Title: Mus musculus Chd1l, Chromodomain-helicase-DNA-binding protein 1-like

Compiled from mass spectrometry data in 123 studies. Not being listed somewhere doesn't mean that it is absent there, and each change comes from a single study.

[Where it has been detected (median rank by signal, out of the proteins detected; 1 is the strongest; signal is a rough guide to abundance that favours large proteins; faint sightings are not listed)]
spermatocytes; rank 1200 of 7000 (1 study)
activated CD4+ T cells; rank 1100 of 4600 (2 studies, 840 to 1300)
spermatogonia; rank 1300 of 5900 (2 studies, 1200 to 1400)
naive CD4+ T cells; rank 1200 of 4200 (2 studies, 990 to 1500)
naive CD8+ T cells; rank 1400 of 4700 (2 studies, 860 to 1800)
round spermatids; rank 1700 of 6100 (2 studies, 910 to 2500)
MIN6 cells; rank 2500 of 8300 (1 study)
lymph node T cells; rank 2400 of 7000 (1 study)
late 1-cell embryo; rank 2100 of 5200 (2 studies, 1300 to 2800)
MII oocytes; rank 2200 of 5200 (2 studies, 1300 to 3000)
Th2 cells; rank 2600 of 7200 (2 studies, 1900 to 3300)
activated B cells; rank 2800 of 7800 (2 studies)
B cells; rank 2600 of 6800 (2 studies, 2300 to 3000)
late 2-cell embryo; rank 2300 of 5200 (2 studies, 1600 to 3100)
testis; rank 2700 of 6600 (6 studies, 1300 to 4000)
CD4+ T cells; rank 3000 of 7100 (6 studies, 1900 to 4000)
immortalized macrophages; rank 2500 of 4900 (1 study)
mini-oocytes; rank 2800 of 6000 (1 study)
cytotoxic T cells; rank 2900 of 6600 (5 studies, 2800 to 3800)
pluripotent stem cells; rank 3000 of 7000 (1 study)
CD8+ T cells; rank 3000 of 6800 (10 studies, middle half 2300 to 3400)
preCFU-E bone marrow progenitors; rank 2500 of 4400 (1 study)
B16-F10 cells; rank 3200 of 7400 (1 study)
thymus; rank 3400 of 7900 (2 studies, 2500 to 4200)
full-grown oocytes; rank 2500 of 4200 (1 study)
T-cell blasts; rank 2500 of 4100 (1 study)
blood progenitor cells; rank 3600 of 8300 (1 study)
spleen B cells; rank 3100 of 5900 (2 studies)
preMegE bone marrow progenitors; rank 2600 of 4200 (1 study)
gastruloids; rank 2900 of 5000 (1 study)
embryonic stem cells; rank 3100 of 5700 (16 studies, middle half 2500 to 3200)
T cells; rank 3500 of 6800 (2 studies, 3400 to 3600)
ML-1 cells; rank 3500 of 7000 (1 study)
retina; rank 3700 of 7300 (3 studies, 3400 to 5000)
large intestine; rank 3700 of 7300 (1 study)
embryo; rank 3200 of 5400 (2 studies, 2700 to 3800)
natural killer cells; rank 3100 of 4600 (1 study)
head; rank 3500 of 5800 (1 study)
E0771 cells; rank 3500 of 6000 (1 study)
MutuDC cells; rank 3700 of 6400 (1 study)
LM3 cells; rank 3600 of 5800 (1 study)
bone marrow; rank 4100 of 7600 (2 studies, 3500 to 4700)
Ba/F3 cells; rank 3500 of 5300 (2 studies, 3300 to 3700)
marginal zone B cells; rank 3400 of 4900 (1 study)
activated splenocytes; rank 3500 of 5000 (1 study)
splenic marginal zone B cells; rank 3400 of 4900 (1 study)
immortalized bone marrow-derived macrophages; rank 3900 of 6300 (1 study)
glomeruli; rank 5000 of 9700 (1 study)
pancreatic epithelial cells; rank 3800 of 5400 (1 study)
CGR8 cells; rank 4000 of 6000 (1 study)
BMA3.1A7 cells; rank 3800 of 5500 (1 study)
embryonic fibroblasts; rank 4500 of 7700 (3 studies, 4300 to 5400)
spleen; rank 4800 of 8100 (7 studies, 3300 to 5800)
muscle stem cells; rank 4400 of 6900 (1 study)
pancreatic cancer cells; rank 4500 of 7100 (1 study)
N9 microglia; rank 4300 of 6300 (1 study)
pancreatic islets; rank 4900 of 8500 (2 studies, 4900 to 5000)
mast cells; rank 4400 of 6600 (1 study)
somites; rank 4800 of 7500 (1 study)
microglia; rank 4600 of 7000 (1 study)
anterior presomitic mesoderm; rank 4800 of 7500 (1 study)
Hepa 1-6 cells; rank 4900 of 7800 (1 study)
C2C12 cells; rank 4800 of 7200 (1 study)
IMG microglial cells; rank 5200 of 8100 (1 study)
posterior presomitic mesoderm; rank 5000 of 7400 (1 study)
stomach; rank 4900 of 7100 (1 study)
lung; rank 5800 of 9700 (1 study)
colon; rank 5700 of 8800 (3 studies, 4600 to 6400)
liver; rank 6500 of 11000 (1 study)
kidney; rank 7100 of 11000 (1 study)

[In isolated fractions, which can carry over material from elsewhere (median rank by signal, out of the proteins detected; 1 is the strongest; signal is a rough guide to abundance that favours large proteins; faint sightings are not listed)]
embryonic stem cells, nuclear extract; rank 680 of 3800 (1 study)
embryonic stem cells, chromatin; rank 1900 of 7900 (1 study)
embryonic stem cells, nucleus; rank 2000 of 6700 (1 study)

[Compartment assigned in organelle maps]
nuclear chromatin; E14TG2a cells
chromatin; E14TG2a cells

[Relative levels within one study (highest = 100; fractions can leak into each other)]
fractions of neural stem cells: nucleus 100, whole 47, cytosol 32

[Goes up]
anti-IgM + anti-CD40 (40 h) vs naive, in B cells purified from lymph nodes of adult C57BL/6 mice: 1.6× (n=3)
leukemia with heterozygous mutant IL7R vs control pro/pre-B cells, in sorted CD45-intermediate B220-intermediate IgM-negative pro- and pre-B cell precursors from bone marrow of mice: 1.9× (n=3)
day 3 vs day 0 of reprogramming, wild-type, in mouse embryonic fibroblasts and early iPSC colonies during reprogramming with Yamanaka factors: 1.6× (n=3)
day 3 vs day 0 of reprogramming, CYLD-deficient, in mouse embryonic fibroblasts and early iPSC colonies during reprogramming with Yamanaka factors: 3× (n=3)
LPS (6 h) vs untreated, in immortalized mouse macrophages (wild type): 1.7× (n=3)
LPS (24 h) vs untreated, in immortalized mouse macrophages (wild type): 2.1× (n=3)
LPS (24 h) vs untreated, in MARCKS knockout cells, in immortalized mouse macrophages with CRISPR MARCKS knockout: 1.5× (n=3)
liver-specific Lonp1 knockout vs wild type, in liver of mice: 2.2× (n=3)
Ndufs4 knockout vs non-targeting control, in allograft tumors of mouse melanoma cells grown in C57BL/6 mice: 1.4× (n=4)
24 h activation with anti-CD3/CD28 vs resting, young mice, in naive CD4+ T cells purified from spleens of mice: 1.8× (n=3)

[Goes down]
midostaurin (100 nM, 24 h) vs untreated, in subcellular fractions of mouse Ba/F3 cells expressing FLT3-ITD in the juxtamembrane domain: 2.2× (n=3)
24 h of epiblast-like cell induction vs untreated, in mouse embryonic stem cells (E14TG2a) differentiated towards epiblast-like cells: 1.5× (n=4)
postnatal day 5 vs day 2, in oocytes isolated from mouse ovaries: 2.5× (n=6)

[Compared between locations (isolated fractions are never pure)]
nuclear extract vs cytosolic fraction, in fractions of E14 mouse embryonic stem cells: quantified only in Nuclear extract (n=2)
nucleus vs whole cell input, in mouse neural stem cells: 2.1× higher (n=4)
nucleus vs cytosol, in mouse neural stem cells: 3.1× higher (n=4)
TIS vs parental cell lysate, in Mus musculus T-cell blasts: 4.7× higher (n=3)
exosomes vs parental cell lysate, in Mus musculus T-cell blasts: 10× higher (n=3)
TIS vs parental cell lysate, in Mus musculus T-cell blasts: 4.2× higher (n=3)

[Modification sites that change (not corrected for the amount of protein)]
S559 phosphorylation (Q9CXF7): etoposide (0.5 µM, 4 h) vs untreated, in mouse embryonic stem cells grown in SILAC medium: 5.1× higher (n=2)